Arabidopsis thaliana At1g05350 (Ubiquitin-like modifier-activating enzyme 5)

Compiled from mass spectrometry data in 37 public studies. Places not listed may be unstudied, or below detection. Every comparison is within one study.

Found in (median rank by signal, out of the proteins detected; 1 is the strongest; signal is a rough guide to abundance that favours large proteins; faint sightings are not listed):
  leaf epidermis (Arabidopsis thaliana with Fusarium graminearum); rank 870 of 3600 (1 study)
  leaf epidermis; rank 890 of 3700 (1 study)
  seed; rank 990 of 4400 (2 studies, 610 to 1400)
  cell suspension culture; rank 1100 of 4800 (1 study)
  dry seed; rank 1100 of 2800 (1 study)
  mature pollen; rank 1400 of 3700 (1 study)
  rosette; rank 1500 of 4000 (2 studies, 1300 to 1700)
  seedling; rank 1900 of 5400 (9 studies, middle half 1400 to 2200)
  cultured cells; rank 1900 of 4700 (2 studies, 760 to 3100)
  root; rank 2400 of 6600 (5 studies, 1800 to 3900)
  whole plant; rank 2400 of 4600 (5 studies, 1700 to 6100)
  leaf; rank 2100 of 3200 (5 studies, 1500 to 2200)
  shoot; rank 2700 of 5200 (4 studies, 2400 to 2900)

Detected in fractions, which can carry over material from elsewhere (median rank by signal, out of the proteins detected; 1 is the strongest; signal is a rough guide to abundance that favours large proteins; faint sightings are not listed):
  seed, polysomes; rank 380 of 5300 (1 study)
  seed, monosomes; rank 920 of 6300 (1 study)
  cell suspension culture, soluble fraction; rank 1200 of 6000 (1 study)

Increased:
  seedlings of Arabidopsis thaliana Col-0 | 150 mM NaCl for 2 days vs untreated, in Col-0 | 2.1-fold (n=3)
  whole Arabidopsis thaliana plants | var1-1 mutant vs wild type, under cold stress at 12 °C | 2.1-fold (n=3)

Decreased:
  whole seedlings of Arabidopsis thaliana Col-0 grown 3 days in the dark | 24 h white light vs 0 h (etiolated) | 1.6-fold (n=3)
  whole seedlings of Arabidopsis thaliana Col-0 grown 3 days in the dark | 48 h white light vs 0 h (etiolated) | 2-fold (n=3)
  whole seedlings of Arabidopsis thaliana Col-0 grown 3 days in the dark | 72 h white light vs 0 h (etiolated) | 2.8-fold (n=3)
  whole seedlings of Arabidopsis thaliana Col-0 grown 3 days in the dark | 96 h white light vs 0 h (etiolated) | 3.5-fold (n=3)